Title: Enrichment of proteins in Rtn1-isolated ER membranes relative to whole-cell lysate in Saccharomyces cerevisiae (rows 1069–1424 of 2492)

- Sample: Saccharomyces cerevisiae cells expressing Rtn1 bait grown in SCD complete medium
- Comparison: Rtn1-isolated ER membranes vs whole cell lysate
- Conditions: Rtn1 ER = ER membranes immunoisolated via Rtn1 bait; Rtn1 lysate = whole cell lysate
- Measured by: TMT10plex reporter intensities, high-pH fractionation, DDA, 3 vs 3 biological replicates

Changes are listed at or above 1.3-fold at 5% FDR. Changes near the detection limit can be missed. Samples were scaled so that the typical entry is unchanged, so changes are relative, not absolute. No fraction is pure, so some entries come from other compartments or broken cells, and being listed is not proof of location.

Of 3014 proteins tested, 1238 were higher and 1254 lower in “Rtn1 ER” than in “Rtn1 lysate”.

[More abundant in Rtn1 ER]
{"gene": "VHT1", "fold": "8-fold", "consistent_replicates": "3/3"}
{"gene": "CSC1", "fold": "7.9-fold", "consistent_replicates": "3/3"}
{"gene": "BNA4", "fold": "7.9-fold", "consistent_replicates": "3/3"}
{"gene": "ATG33", "fold": "7.9-fold", "consistent_replicates": "3/3"}
{"gene": "GPR1", "fold": "7.9-fold", "consistent_replicates": "3/3"}
{"gene": "RPS18A", "fold": "7.8-fold", "consistent_replicates": "3/3"}
{"gene": "VTC2", "fold": "7.8-fold", "consistent_replicates": "3/3"}
{"gene": "YPT1", "fold": "7.7-fold", "consistent_replicates": "3/3"}
{"gene": "FUN26", "fold": "7.7-fold", "consistent_replicates": "3/3"}
{"gene": "ALR1", "fold": "7.7-fold", "consistent_replicates": "3/3"}
{"gene": "YGL114W", "fold": "7.7-fold", "consistent_replicates": "3/3"}
{"gene": "NCP1", "fold": "7.7-fold", "consistent_replicates": "3/3"}
{"gene": "BXI1", "fold": "7.6-fold", "consistent_replicates": "3/3"}
{"gene": "YPT7", "fold": "7.6-fold", "consistent_replicates": "3/3"}
{"gene": "RAX2", "fold": "7.6-fold", "consistent_replicates": "3/3"}
{"gene": "TOM71", "fold": "7.6-fold", "consistent_replicates": "3/3"}
{"gene": "UBX3", "fold": "7.6-fold", "consistent_replicates": "3/3"}
{"gene": "PUN1", "fold": "7.5-fold", "consistent_replicates": "3/3"}
{"gene": "ALO1", "fold": "7.5-fold", "consistent_replicates": "3/3"}
{"gene": "YOS9", "fold": "7.5-fold", "consistent_replicates": "3/3"}
{"gene": "AVT7", "fold": "7.5-fold", "consistent_replicates": "3/3"}
{"gene": "SSH4", "fold": "7.5-fold", "consistent_replicates": "3/3"}
{"gene": "OPI1", "fold": "7.5-fold", "consistent_replicates": "3/3"}
{"gene": "GET2", "fold": "7.4-fold", "consistent_replicates": "3/3"}
{"gene": "TOM20", "fold": "7.4-fold", "consistent_replicates": "3/3"}
{"gene": "YPT6", "fold": "7.4-fold", "consistent_replicates": "3/3"}
{"gene": "YBR255C-A", "fold": "7.4-fold", "consistent_replicates": "3/3"}
{"gene": "ENV7", "fold": "7.3-fold", "consistent_replicates": "3/3"}
{"gene": "TPO4", "fold": "7.3-fold", "consistent_replicates": "3/3"}
{"gene": "GAS5", "fold": "7.2-fold", "consistent_replicates": "3/3"}
{"gene": "ERV2", "fold": "7.2-fold", "consistent_replicates": "3/3"}
{"gene": "YHM2", "fold": "7.2-fold", "consistent_replicates": "3/3"}
{"gene": "FLC3", "fold": "7.2-fold", "consistent_replicates": "3/3"}
{"gene": "SRC1", "fold": "7.2-fold", "consistent_replicates": "3/3"}
{"gene": "CBP4", "fold": "7.1-fold", "consistent_replicates": "3/3"}
{"gene": "COQ2", "fold": "7.1-fold", "consistent_replicates": "3/3"}
{"gene": "TOM22", "fold": "7-fold", "consistent_replicates": "3/3"}
{"gene": "AXL1", "fold": "7-fold", "consistent_replicates": "3/3"}
{"gene": "DIC1", "fold": "7-fold", "consistent_replicates": "3/3"}
{"gene": "MCH1", "fold": "7-fold", "consistent_replicates": "3/3"}
{"gene": "PHM7", "fold": "7-fold", "consistent_replicates": "3/3"}
{"gene": "CYT2", "fold": "7-fold", "consistent_replicates": "3/3"}
{"gene": "HFD1", "fold": "6.9-fold", "consistent_replicates": "3/3"}
{"gene": "YCP4", "fold": "6.8-fold", "consistent_replicates": "3/3"}
{"gene": "YOL075C", "fold": "6.8-fold", "consistent_replicates": "3/3"}
{"gene": "PER33", "fold": "6.8-fold", "consistent_replicates": "3/3"}
{"gene": "TOM40", "fold": "6.7-fold", "consistent_replicates": "3/3"}
{"gene": "YRF1-1", "fold": "6.7-fold", "consistent_replicates": "3/3"}
{"gene": "GAA1", "fold": "6.7-fold", "consistent_replicates": "3/3"}
{"gene": "VAM3", "fold": "6.6-fold", "consistent_replicates": "3/3"}
{"gene": "SEC39", "fold": "6.5-fold", "consistent_replicates": "3/3"}
{"gene": "PMA2", "fold": "6.5-fold", "consistent_replicates": "3/3"}
{"gene": "FSF1", "fold": "6.5-fold", "consistent_replicates": "3/3"}
{"gene": "MTL1", "fold": "6.5-fold", "consistent_replicates": "3/3"}
{"gene": "FMP10", "fold": "6.5-fold", "consistent_replicates": "3/3"}
{"gene": "SCO1", "fold": "6.4-fold", "consistent_replicates": "3/3"}
{"gene": "QDR2", "fold": "6.3-fold", "consistent_replicates": "3/3"}
{"gene": "RAS1", "fold": "6.3-fold", "consistent_replicates": "3/3"}
{"gene": "RCF2", "fold": "6.3-fold", "consistent_replicates": "3/3"}
{"gene": "MDL1", "fold": "6.3-fold", "consistent_replicates": "3/3"}
{"gene": "YGL108C", "fold": "6.3-fold", "consistent_replicates": "3/3"}
{"gene": "COX9", "fold": "6.3-fold", "consistent_replicates": "3/3"}
{"gene": "UBP1", "fold": "6.2-fold", "consistent_replicates": "3/3"}
{"gene": "PTC7", "fold": "6.2-fold", "consistent_replicates": "3/3"}
{"gene": "FET3", "fold": "6.2-fold", "consistent_replicates": "3/3"}
{"gene": "VAC8", "fold": "6.2-fold", "consistent_replicates": "3/3"}
{"gene": "YMC2", "fold": "6.2-fold", "consistent_replicates": "3/3"}
{"gene": "ENV9", "fold": "6.1-fold", "consistent_replicates": "3/3"}
{"gene": "MPD2", "fold": "6.1-fold", "consistent_replicates": "3/3"}
{"gene": "PLB1", "fold": "6-fold", "consistent_replicates": "3/3"}
{"gene": "TOM70", "fold": "6-fold", "consistent_replicates": "3/3"}
{"gene": "ECM33", "fold": "6-fold", "consistent_replicates": "3/3"}
{"gene": "HEM25", "fold": "5.9-fold", "consistent_replicates": "3/3"}
{"gene": "UGO1", "fold": "5.9-fold", "consistent_replicates": "3/3"}
{"gene": "VNX1", "fold": "5.9-fold", "consistent_replicates": "3/3"}
{"gene": "GPA2", "fold": "5.9-fold", "consistent_replicates": "3/3"}
{"gene": "SAM3", "fold": "5.9-fold", "consistent_replicates": "3/3"}
{"gene": "PNT1", "fold": "5.9-fold", "consistent_replicates": "3/3"}
{"gene": "CTP1", "fold": "5.8-fold", "consistent_replicates": "3/3"}
{"gene": "NAT2", "fold": "5.8-fold", "consistent_replicates": "3/3"}
{"gene": "TCD2", "fold": "5.8-fold", "consistent_replicates": "3/3"}
{"gene": "GAS3", "fold": "5.7-fold", "consistent_replicates": "3/3"}
{"gene": "VAC7", "fold": "5.6-fold", "consistent_replicates": "3/3"}
{"gene": "GGC1", "fold": "5.6-fold", "consistent_replicates": "3/3"}
{"gene": "BSC6", "fold": "5.6-fold", "consistent_replicates": "3/3"}
{"gene": "AAC3", "fold": "5.6-fold", "consistent_replicates": "3/3"}
{"gene": "YMC1", "fold": "5.5-fold", "consistent_replicates": "3/3"}
{"gene": "YSC83", "fold": "5.5-fold", "consistent_replicates": "3/3"}
{"gene": "CHO1", "fold": "5.5-fold", "consistent_replicates": "3/3"}
{"gene": "AIM19", "fold": "5.5-fold", "consistent_replicates": "3/3"}
{"gene": "GPA1", "fold": "5.5-fold", "consistent_replicates": "3/3"}
{"gene": "TIM18", "fold": "5.5-fold", "consistent_replicates": "3/3"}
{"gene": "COQ8", "fold": "5.5-fold", "consistent_replicates": "3/3"}
{"gene": "PAM17", "fold": "5.5-fold", "consistent_replicates": "3/3"}
{"gene": "MMT2", "fold": "5.5-fold", "consistent_replicates": "3/3"}
{"gene": "ALG14", "fold": "5.5-fold", "consistent_replicates": "3/3"}
{"gene": "SEN54", "fold": "5.4-fold", "consistent_replicates": "3/3"}
{"gene": "YIL108W", "fold": "5.4-fold", "consistent_replicates": "3/3"}
{"gene": "SKG6", "fold": "5.4-fold", "consistent_replicates": "3/3"}
{"gene": "MIR1", "fold": "5.4-fold", "consistent_replicates": "3/3"}
{"gene": "VMA6", "fold": "5.4-fold", "consistent_replicates": "3/3"}
{"gene": "MIC10", "fold": "5.3-fold", "consistent_replicates": "3/3"}
{"gene": "MDL2", "fold": "5.3-fold", "consistent_replicates": "3/3"}
{"gene": "COX20", "fold": "5.3-fold", "consistent_replicates": "3/3"}
{"gene": "YCK2", "fold": "5.3-fold", "consistent_replicates": "3/3"}
{"gene": "NSG1", "fold": "5.3-fold", "consistent_replicates": "3/3"}
{"gene": "MCR1", "fold": "5.3-fold", "consistent_replicates": "3/3"}
{"gene": "AYR1", "fold": "5.1-fold", "consistent_replicates": "3/3"}
{"gene": "RPL24A", "fold": "5.1-fold", "consistent_replicates": "3/3"}
{"gene": "ATP7", "fold": "5.1-fold", "consistent_replicates": "3/3"}
{"gene": "GRX2", "fold": "5.1-fold", "consistent_replicates": "3/3"}
{"gene": "NUS1", "fold": "5.1-fold", "consistent_replicates": "3/3"}
{"gene": "VPS21", "fold": "5.1-fold", "consistent_replicates": "3/3"}
{"gene": "ROT2", "fold": "5.1-fold", "consistent_replicates": "3/3"}
{"gene": "PHB1", "fold": "5.1-fold", "consistent_replicates": "3/3"}
{"gene": "YNL095C", "fold": "5.1-fold", "consistent_replicates": "3/3"}
{"gene": "COX11", "fold": "5.1-fold", "consistent_replicates": "3/3"}
{"gene": "SCO2", "fold": "5-fold", "consistent_replicates": "3/3"}
{"gene": "RCR2", "fold": "5-fold", "consistent_replicates": "3/3"}
{"gene": "MDM38", "fold": "5-fold", "consistent_replicates": "3/3"}
{"gene": "TMA23", "fold": "5-fold", "consistent_replicates": "3/3"}
{"gene": "POR1", "fold": "5-fold", "consistent_replicates": "3/3"}
{"gene": "OAC1", "fold": "4.9-fold", "consistent_replicates": "3/3"}
{"gene": "UIP4", "fold": "4.9-fold", "consistent_replicates": "3/3"}
{"gene": "YEA6", "fold": "4.9-fold", "consistent_replicates": "3/3"}
{"gene": "PCP1", "fold": "4.9-fold", "consistent_replicates": "3/3"}
{"gene": "AFG3", "fold": "4.9-fold", "consistent_replicates": "3/3"}
{"gene": "PEP12", "fold": "4.9-fold", "consistent_replicates": "3/3"}
{"gene": "TIM54", "fold": "4.9-fold", "consistent_replicates": "3/3"}
{"gene": "YKT6", "fold": "4.8-fold", "consistent_replicates": "3/3"}
{"gene": "PET8", "fold": "4.8-fold", "consistent_replicates": "3/3"}
{"gene": "ODC2", "fold": "4.8-fold", "consistent_replicates": "3/3"}
{"gene": "YNL058C", "fold": "4.7-fold", "consistent_replicates": "3/3"}
{"gene": "SHY1", "fold": "4.7-fold", "consistent_replicates": "3/3"}
{"gene": "SSP120", "fold": "4.6-fold", "consistent_replicates": "3/3"}
{"gene": "YCK1", "fold": "4.6-fold", "consistent_replicates": "3/3"}
{"gene": "CWP1", "fold": "4.6-fold", "consistent_replicates": "3/3"}
{"gene": "FAT1", "fold": "4.6-fold", "consistent_replicates": "3/3"}
{"gene": "AIM25", "fold": "4.5-fold", "consistent_replicates": "3/3"}
{"gene": "RHO5", "fold": "4.5-fold", "consistent_replicates": "3/3"}
{"gene": "KAR1", "fold": "4.5-fold", "consistent_replicates": "3/3"}
{"gene": "OMS1", "fold": "4.5-fold", "consistent_replicates": "3/3"}
{"gene": "RPS11A", "fold": "4.5-fold", "consistent_replicates": "3/3"}
{"gene": "BOS1", "fold": "4.5-fold", "consistent_replicates": "3/3"}
{"gene": "RAS2", "fold": "4.5-fold", "consistent_replicates": "3/3"}
{"gene": "MCY1", "fold": "4.4-fold", "consistent_replicates": "3/3"}
{"gene": "INA22", "fold": "4.4-fold", "consistent_replicates": "3/3"}
{"gene": "TAZ1", "fold": "4.4-fold", "consistent_replicates": "3/3"}
{"gene": "RRM3", "fold": "4.4-fold", "consistent_replicates": "3/3"}
{"gene": "YIL077C", "fold": "4.4-fold", "consistent_replicates": "3/3"}
{"gene": "FMP25", "fold": "4.4-fold", "consistent_replicates": "3/3"}
{"gene": "RHO1", "fold": "4.4-fold", "consistent_replicates": "3/3"}
{"gene": "ZRT3", "fold": "4.3-fold", "consistent_replicates": "3/3"}
{"gene": "RHO3", "fold": "4.3-fold", "consistent_replicates": "3/3"}
{"gene": "YBR287W", "fold": "4.3-fold", "consistent_replicates": "3/3"}
{"gene": "HXT2", "fold": "4.3-fold", "consistent_replicates": "3/3"}
{"gene": "FMP52", "fold": "4.3-fold", "consistent_replicates": "3/3"}
{"gene": "YKL133C", "fold": "4.2-fold", "consistent_replicates": "3/3"}
{"gene": "KTD1", "fold": "4.2-fold", "consistent_replicates": "3/3"}
{"gene": "YPR147C", "fold": "4.2-fold", "consistent_replicates": "3/3"}
{"gene": "YHL008C", "fold": "4.2-fold", "consistent_replicates": "3/3"}
{"gene": "EAR1", "fold": "4.1-fold", "consistent_replicates": "3/3"}
{"gene": "GEM1", "fold": "4.1-fold", "consistent_replicates": "3/3"}
{"gene": "FZO1", "fold": "4.1-fold", "consistent_replicates": "3/3"}
{"gene": "TGL1", "fold": "4.1-fold", "consistent_replicates": "3/3"}
{"gene": "YLH47", "fold": "4.1-fold", "consistent_replicates": "3/3"}
{"gene": "MRPL31", "fold": "4.1-fold", "consistent_replicates": "3/3"}
{"gene": "MMT1", "fold": "4.1-fold", "consistent_replicates": "3/3"}
{"gene": "AIM24", "fold": "4.1-fold", "consistent_replicates": "3/3"}
{"gene": "CHS7", "fold": "4.1-fold", "consistent_replicates": "3/3"}
{"gene": "TAO3", "fold": "4.1-fold", "consistent_replicates": "3/3"}
{"gene": "ALK1", "fold": "4-fold", "consistent_replicates": "3/3"}
{"gene": "COX5B", "fold": "4-fold", "consistent_replicates": "3/3"}
{"gene": "PXR1", "fold": "4-fold", "consistent_replicates": "3/3"}
{"gene": "FAR8", "fold": "4-fold", "consistent_replicates": "3/3"}
{"gene": "LCB4", "fold": "3.9-fold", "consistent_replicates": "3/3"}
{"gene": "CAF4", "fold": "3.9-fold", "consistent_replicates": "3/3"}
{"gene": "YME2", "fold": "3.9-fold", "consistent_replicates": "3/3"}

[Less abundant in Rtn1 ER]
{"symbol": "VMS1", "fold": "3.1-fold", "consistent_replicates": "3/3"}
{"symbol": "TRP3", "fold": "3.1-fold", "consistent_replicates": "3/3"}
{"symbol": "ARO4", "fold": "3.1-fold", "consistent_replicates": "3/3"}
{"symbol": "MPP6", "fold": "3.1-fold", "consistent_replicates": "3/3"}
{"symbol": "SRO9", "fold": "3.1-fold", "consistent_replicates": "3/3"}
{"symbol": "YGR054W", "fold": "3.1-fold", "consistent_replicates": "3/3"}
{"symbol": "YLR361C-A", "fold": "3.1-fold", "consistent_replicates": "3/3"}
{"symbol": "ARO7", "fold": "3.1-fold", "consistent_replicates": "3/3"}
{"symbol": "SER33", "fold": "3.1-fold", "consistent_replicates": "3/3"}
{"symbol": "RRP40", "fold": "3.1-fold", "consistent_replicates": "3/3"}
{"symbol": "REG1", "fold": "3.1-fold", "consistent_replicates": "3/3"}
{"symbol": "YOL098C", "fold": "3.1-fold", "consistent_replicates": "3/3"}
{"symbol": "ALD3", "fold": "3.1-fold", "consistent_replicates": "3/3"}
{"symbol": "MNP1", "fold": "3.1-fold", "consistent_replicates": "3/3"}
{"symbol": "RPN12", "fold": "3.1-fold", "consistent_replicates": "3/3"}
{"symbol": "PUB1", "fold": "3.1-fold", "consistent_replicates": "3/3"}
{"symbol": "UGP1", "fold": "3.1-fold", "consistent_replicates": "3/3"}
{"symbol": "SKP1", "fold": "3.1-fold", "consistent_replicates": "3/3"}
{"symbol": "CAR1", "fold": "3.1-fold", "consistent_replicates": "3/3"}
{"symbol": "ARO9", "fold": "3.1-fold", "consistent_replicates": "3/3"}
{"symbol": "NOT5", "fold": "3.1-fold", "consistent_replicates": "3/3"}
{"symbol": "ADE4", "fold": "3.1-fold", "consistent_replicates": "3/3"}
{"symbol": "PAN6", "fold": "3.1-fold", "consistent_replicates": "3/3"}
{"symbol": "FMP16", "fold": "3.1-fold", "consistent_replicates": "3/3"}
{"symbol": "FYV8", "fold": "3.1-fold", "consistent_replicates": "3/3"}
{"symbol": "NOP4", "fold": "3.1-fold", "consistent_replicates": "3/3"}
{"symbol": "PAL1", "fold": "3.1-fold", "consistent_replicates": "3/3"}
{"symbol": "CDC37", "fold": "3.1-fold", "consistent_replicates": "3/3"}
{"symbol": "WTM1", "fold": "3-fold", "consistent_replicates": "3/3"}
{"symbol": "LYS1", "fold": "3-fold", "consistent_replicates": "3/3"}
{"symbol": "SUB1", "fold": "3-fold", "consistent_replicates": "3/3"}
{"symbol": "GPH1", "fold": "3-fold", "consistent_replicates": "3/3"}
{"symbol": "YHR097C", "fold": "3-fold", "consistent_replicates": "3/3"}
{"symbol": "NPC2", "fold": "3-fold", "consistent_replicates": "3/3"}
{"symbol": "SDO1", "fold": "3-fold", "consistent_replicates": "3/3"}
{"symbol": "RSC8", "fold": "3-fold", "consistent_replicates": "3/3"}
{"symbol": "PAN1", "fold": "3-fold", "consistent_replicates": "3/3"}
{"symbol": "APN1", "fold": "3-fold", "consistent_replicates": "3/3"}
{"symbol": "APE3", "fold": "3-fold", "consistent_replicates": "3/3"}
{"symbol": "SNU23", "fold": "3-fold", "consistent_replicates": "3/3"}
{"symbol": "TRM9", "fold": "3-fold", "consistent_replicates": "3/3"}
{"symbol": "NOP13", "fold": "3-fold", "consistent_replicates": "3/3"}
{"symbol": "BDF1", "fold": "3-fold", "consistent_replicates": "3/3"}
{"symbol": "BNA1", "fold": "3-fold", "consistent_replicates": "3/3"}
{"symbol": "TPM2", "fold": "3-fold", "consistent_replicates": "3/3"}
{"symbol": "TKL1", "fold": "3-fold", "consistent_replicates": "3/3"}
{"symbol": "RSC6", "fold": "3-fold", "consistent_replicates": "3/3"}
{"symbol": "RPN2", "fold": "3-fold", "consistent_replicates": "3/3"}
{"symbol": "CAR2", "fold": "3-fold", "consistent_replicates": "3/3"}
{"symbol": "INM1", "fold": "3-fold", "consistent_replicates": "3/3"}
{"symbol": "MRP7", "fold": "3-fold", "consistent_replicates": "3/3"}
{"symbol": "PDC6", "fold": "3-fold", "consistent_replicates": "3/3"}
{"symbol": "ISD11", "fold": "3-fold", "consistent_replicates": "3/3"}
{"symbol": "RPL32", "fold": "2.9-fold", "consistent_replicates": "3/3"}
{"symbol": "GUA1", "fold": "2.9-fold", "consistent_replicates": "3/3"}
{"symbol": "DOG2", "fold": "2.9-fold", "consistent_replicates": "3/3"}
{"symbol": "YML6", "fold": "2.9-fold", "consistent_replicates": "3/3"}
{"symbol": "SPT16", "fold": "2.9-fold", "consistent_replicates": "3/3"}
{"symbol": "PFK2", "fold": "2.9-fold", "consistent_replicates": "3/3"}
{"symbol": "XKS1", "fold": "2.9-fold", "consistent_replicates": "3/3"}
{"symbol": "GIM5", "fold": "2.9-fold", "consistent_replicates": "3/3"}
{"symbol": "HEM4", "fold": "2.9-fold", "consistent_replicates": "3/3"}
{"symbol": "TSR1", "fold": "2.9-fold", "consistent_replicates": "3/3"}
{"symbol": "RPF2", "fold": "2.9-fold", "consistent_replicates": "3/3"}
{"symbol": "RIO2", "fold": "2.9-fold", "consistent_replicates": "3/3"}
{"symbol": "LAP3", "fold": "2.9-fold", "consistent_replicates": "3/3"}
{"symbol": "MAK16", "fold": "2.9-fold", "consistent_replicates": "3/3"}
{"symbol": "MES1", "fold": "2.9-fold", "consistent_replicates": "3/3"}
{"symbol": "HEM13", "fold": "2.9-fold", "consistent_replicates": "3/3"}
{"symbol": "FUM1", "fold": "2.9-fold", "consistent_replicates": "3/3"}
{"symbol": "SIT4", "fold": "2.9-fold", "consistent_replicates": "3/3"}
{"symbol": "APE1", "fold": "2.9-fold", "consistent_replicates": "3/3"}
{"symbol": "TKL2", "fold": "2.9-fold", "consistent_replicates": "3/3"}
{"symbol": "MDY2", "fold": "2.9-fold", "consistent_replicates": "3/3"}
{"symbol": "PDX1", "fold": "2.9-fold", "consistent_replicates": "3/3"}
{"symbol": "DLD3", "fold": "2.9-fold", "consistent_replicates": "3/3"}
{"symbol": "CTK1", "fold": "2.9-fold", "consistent_replicates": "3/3"}
{"symbol": "SWC5", "fold": "2.9-fold", "consistent_replicates": "3/3"}
{"symbol": "MPP10", "fold": "2.9-fold", "consistent_replicates": "3/3"}
{"symbol": "PAR32", "fold": "2.9-fold", "consistent_replicates": "3/3"}
{"symbol": "AOS1", "fold": "2.9-fold", "consistent_replicates": "3/3"}
{"symbol": "UTP14", "fold": "2.9-fold", "consistent_replicates": "3/3"}
{"symbol": "RLP7", "fold": "2.9-fold", "consistent_replicates": "3/3"}
{"symbol": "UTP11", "fold": "2.8-fold", "consistent_replicates": "3/3"}
{"symbol": "UGA2", "fold": "2.8-fold", "consistent_replicates": "3/3"}
{"symbol": "ESF1", "fold": "2.8-fold", "consistent_replicates": "3/3"}
{"symbol": "SEG1", "fold": "2.8-fold", "consistent_replicates": "3/3"}
{"symbol": "SBA1", "fold": "2.8-fold", "consistent_replicates": "3/3"}
{"symbol": "AAH1", "fold": "2.8-fold", "consistent_replicates": "3/3"}
{"symbol": "TRP4", "fold": "2.8-fold", "consistent_replicates": "3/3"}
{"symbol": "ACO2", "fold": "2.8-fold", "consistent_replicates": "3/3"}
{"symbol": "BAT1", "fold": "2.8-fold", "consistent_replicates": "3/3"}
{"symbol": "SNZ1", "fold": "2.8-fold", "consistent_replicates": "3/3"}
{"symbol": "THI80", "fold": "2.8-fold", "consistent_replicates": "3/3"}
{"symbol": "LYS4", "fold": "2.8-fold", "consistent_replicates": "3/3"}
{"symbol": "BUR6", "fold": "2.8-fold", "consistent_replicates": "3/3"}
{"symbol": "RPS20", "fold": "2.8-fold", "consistent_replicates": "3/3"}
{"symbol": "DAM1", "fold": "2.8-fold", "consistent_replicates": "3/3"}
{"symbol": "RRP36", "fold": "2.8-fold", "consistent_replicates": "3/3"}
{"symbol": "GCY1", "fold": "2.8-fold", "consistent_replicates": "3/3"}
{"symbol": "SSB1", "fold": "2.8-fold", "consistent_replicates": "3/3"}
{"symbol": "PYC2", "fold": "2.8-fold", "consistent_replicates": "3/3"}
{"symbol": "PIL1", "fold": "2.8-fold", "consistent_replicates": "3/3"}
{"symbol": "RFA1", "fold": "2.8-fold", "consistent_replicates": "3/3"}
{"symbol": "RPN14", "fold": "2.8-fold", "consistent_replicates": "3/3"}
{"symbol": "IMP3", "fold": "2.8-fold", "consistent_replicates": "3/3"}
{"symbol": "UBP14", "fold": "2.8-fold", "consistent_replicates": "3/3"}
{"symbol": "ATP1", "fold": "2.8-fold", "consistent_replicates": "3/3"}
{"symbol": "DBP2", "fold": "2.7-fold", "consistent_replicates": "3/3"}
{"symbol": "SNU66", "fold": "2.7-fold", "consistent_replicates": "3/3"}
{"symbol": "SRP21", "fold": "2.7-fold", "consistent_replicates": "3/3"}
{"symbol": "GLT1", "fold": "2.7-fold", "consistent_replicates": "3/3"}
{"symbol": "NPL6", "fold": "2.7-fold", "consistent_replicates": "3/3"}
{"symbol": "RPB5", "fold": "2.7-fold", "consistent_replicates": "3/3"}
{"symbol": "YJL218W", "fold": "2.7-fold", "consistent_replicates": "3/3"}
{"symbol": "RPN5", "fold": "2.7-fold", "consistent_replicates": "3/3"}
{"symbol": "RAI1", "fold": "2.7-fold", "consistent_replicates": "3/3"}
{"symbol": "LEA1", "fold": "2.7-fold", "consistent_replicates": "3/3"}
{"symbol": "YPR127W", "fold": "2.7-fold", "consistent_replicates": "3/3"}
{"symbol": "SRP40", "fold": "2.7-fold", "consistent_replicates": "3/3"}
{"symbol": "GRH1", "fold": "2.7-fold", "consistent_replicates": "3/3"}
{"symbol": "FMP40", "fold": "2.7-fold", "consistent_replicates": "3/3"}
{"symbol": "NAN1", "fold": "2.7-fold", "consistent_replicates": "3/3"}
{"symbol": "TRM44", "fold": "2.7-fold", "consistent_replicates": "3/3"}
{"symbol": "PTP1", "fold": "2.7-fold", "consistent_replicates": "3/3"}
{"symbol": "TPS2", "fold": "2.7-fold", "consistent_replicates": "3/3"}
{"symbol": "CDC33", "fold": "2.7-fold", "consistent_replicates": "3/3"}
{"symbol": "CSL4", "fold": "2.7-fold", "consistent_replicates": "3/3"}
{"symbol": "PRE4", "fold": "2.7-fold", "consistent_replicates": "3/3"}
{"symbol": "IES6", "fold": "2.7-fold", "consistent_replicates": "3/3"}
{"symbol": "ENT3", "fold": "2.7-fold", "consistent_replicates": "3/3"}
{"symbol": "SOF1", "fold": "2.7-fold", "consistent_replicates": "3/3"}
{"symbol": "RRP45", "fold": "2.7-fold", "consistent_replicates": "3/3"}
{"symbol": "COQ6", "fold": "2.6-fold", "consistent_replicates": "3/3"}
{"symbol": "HEK2", "fold": "2.6-fold", "consistent_replicates": "3/3"}
{"symbol": "RKM1", "fold": "2.6-fold", "consistent_replicates": "3/3"}
{"symbol": "TSR4", "fold": "2.6-fold", "consistent_replicates": "3/3"}
{"symbol": "PDX3", "fold": "2.6-fold", "consistent_replicates": "3/3"}
{"symbol": "YRB1", "fold": "2.6-fold", "consistent_replicates": "3/3"}
{"symbol": "ARC19", "fold": "2.6-fold", "consistent_replicates": "3/3"}
{"symbol": "SCP160", "fold": "2.6-fold", "consistent_replicates": "3/3"}
{"symbol": "TEF4", "fold": "2.6-fold", "consistent_replicates": "3/3"}
{"symbol": "ABP140", "fold": "2.6-fold", "consistent_replicates": "3/3"}
{"symbol": "ATP5", "fold": "2.6-fold", "consistent_replicates": "3/3"}
{"symbol": "LSM3", "fold": "2.6-fold", "consistent_replicates": "3/3"}
{"symbol": "AIM2", "fold": "2.6-fold", "consistent_replicates": "3/3"}
{"symbol": "STO1", "fold": "2.6-fold", "consistent_replicates": "3/3"}
{"symbol": "SMM1", "fold": "2.6-fold", "consistent_replicates": "3/3"}
{"symbol": "RRF1", "fold": "2.6-fold", "consistent_replicates": "3/3"}
{"symbol": "AIR1", "fold": "2.6-fold", "consistent_replicates": "3/3"}
{"symbol": "ENP2", "fold": "2.6-fold", "consistent_replicates": "3/3"}
{"symbol": "SAM1", "fold": "2.6-fold", "consistent_replicates": "3/3"}
{"symbol": "NUP49", "fold": "2.6-fold", "consistent_replicates": "3/3"}
{"symbol": "TFB3", "fold": "2.6-fold", "consistent_replicates": "3/3"}
{"symbol": "DIA4", "fold": "2.6-fold", "consistent_replicates": "3/3"}
{"symbol": "GPP2", "fold": "2.6-fold", "consistent_replicates": "3/3"}
{"symbol": "TMT1", "fold": "2.6-fold", "consistent_replicates": "3/3"}
{"symbol": "IRC24", "fold": "2.6-fold", "consistent_replicates": "3/3"}
{"symbol": "TWF1", "fold": "2.6-fold", "consistent_replicates": "3/3"}
{"symbol": "YJL055W", "fold": "2.6-fold", "consistent_replicates": "3/3"}
{"symbol": "RSC4", "fold": "2.6-fold", "consistent_replicates": "3/3"}
{"symbol": "NAR1", "fold": "2.5-fold", "consistent_replicates": "3/3"}
{"symbol": "EMG1", "fold": "2.5-fold", "consistent_replicates": "3/3"}
{"symbol": "MET5", "fold": "2.5-fold", "consistent_replicates": "3/3"}
{"symbol": "DOS2", "fold": "2.5-fold", "consistent_replicates": "3/3"}
{"symbol": "CBC2", "fold": "2.5-fold", "consistent_replicates": "3/3"}
{"symbol": "TOP1", "fold": "2.5-fold", "consistent_replicates": "3/3"}
{"symbol": "MRPL35", "fold": "2.5-fold", "consistent_replicates": "3/3"}
{"symbol": "YHR127W", "fold": "2.5-fold", "consistent_replicates": "3/3"}
{"symbol": "IKI3", "fold": "2.5-fold", "consistent_replicates": "3/3"}
{"symbol": "MSN4", "fold": "2.5-fold", "consistent_replicates": "3/3"}
{"symbol": "NOP53", "fold": "2.5-fold", "consistent_replicates": "3/3"}
{"symbol": "RPB3", "fold": "2.5-fold", "consistent_replicates": "3/3"}
{"symbol": "SMI1", "fold": "2.5-fold", "consistent_replicates": "3/3"}
{"symbol": "FPR3", "fold": "2.5-fold", "consistent_replicates": "3/3"}
{"symbol": "CPA2", "fold": "2.5-fold", "consistent_replicates": "3/3"}
{"symbol": "RPA190", "fold": "2.5-fold", "consistent_replicates": "3/3"}
{"symbol": "DED1", "fold": "2.5-fold", "consistent_replicates": "3/3"}